## FA 24:4

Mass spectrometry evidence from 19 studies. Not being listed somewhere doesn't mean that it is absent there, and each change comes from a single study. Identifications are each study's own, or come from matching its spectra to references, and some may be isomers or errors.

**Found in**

- cerebral cortex (Mus musculus)  3 studies
- blood serum (Mus musculus)  3 studies
- blood plasma (Mus musculus)  2 studies
- liver (Mus musculus)  2 studies
- basal ganglia (Mus musculus)  2 studies
- cerebellum (Mus musculus)  2 studies
- hippocampus (Mus musculus)  2 studies
- hypothalamus (Mus musculus)  2 studies
- medulla (Mus musculus)  2 studies
- midbrain (Mus musculus)  2 studies
- olfactory bulb (Mus musculus)  2 studies
- pons (Mus musculus)  2 studies
- thalamus (Mus musculus)  2 studies
- whole body (Haemonchus contortus)  1 study
- A549 cells (Homo sapiens)  1 study
- A549 cells (Homo sapiens with Rickettsia parkeri)  1 study
- feces (Homo sapiens)  1 study
- liver (Macaca fascicularis)  1 study
- blood serum (Macaca fascicularis)  1 study
- hepatic portal vein serum (Macaca fascicularis)  1 study
- adrenal gland (Mus musculus)  1 study
- brain (Mus musculus)  1 study
- kidney (Mus musculus)  1 study
- small intestine (Mus musculus)  1 study
- testis (Mus musculus)  1 study
- epididymal adipose tissue (Mus musculus)  1 study
- lung airways (Mus musculus)  1 study
- feces (Mus musculus)  1 study
- extensor digitorum longus muscle (Mus musculus)  1 study
- soleus muscle (Mus musculus)  1 study
- CD8+ T cells (Mus musculus)  1 study
- liver (Rattus norvegicus)  1 study

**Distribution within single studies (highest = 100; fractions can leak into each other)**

- Mus musculus: olfactory bulb 100, hypothalamus 87, hippocampus 78, thalamus 76, down to cerebellum 34

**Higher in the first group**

- phenylhydrazine vs mock, both on vitamin A deficient diet for 12 weeks, in blood plasma of adult C57BL/6 mice fed vitamin A deficient diet for 12 weeks: 1.5x (n=8)
- high-fat diet vs normal diet, in serum of 6-week-old female CB-17 SCID mice: 1.9x (n=5)

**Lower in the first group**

- Fads2 knockout vs wild type, in brain of 8-10 week old male C57BL/6J mice: 1.9x (n=3)
- 16 weeks vs 3 weeks old, in cerebellum of male and female C57BL/6NCrl mice: 3.7x (n=16)
- high-cellulose purified diet with 8% inulin vs low-fiber purified diet, both with anti-PD-1, in feces of female C57BL/6J mice bearing subcutaneous tumors: 2x (n=6)
- Fads2 knockout vs wild type, in kidney of 8-10 week old male C57BL/6J mice: 3x (n=3)

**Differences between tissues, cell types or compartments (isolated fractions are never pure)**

- cerebellum vs cerebral cortex, both 16 weeks old, in Mus musculus: 3x lower (n=16)
- cerebellum vs cerebral cortex, in brain regions of 92-week-old wild-type C57BL/6N mice: 2.2x lower (n=16)